## EIF3E Eukaryotic translation initiation factor 3 subunit E in Chlorocebus sabaeus [A0A0D9RH15]

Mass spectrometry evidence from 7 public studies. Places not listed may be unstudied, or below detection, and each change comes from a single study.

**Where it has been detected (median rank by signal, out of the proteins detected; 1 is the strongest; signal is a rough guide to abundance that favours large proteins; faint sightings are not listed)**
COS-7 cells [#1100 of 7900 (1 study)]
Vero E6 cells (Chlorocebus sabaeus with Severe acute respiratory syndrome coronavirus 2) [#740 of 2900 (6 studies, 440 to 1600)]
Vero E6 cells [#1500 of 5100 (2 studies, 1300 to 1800)]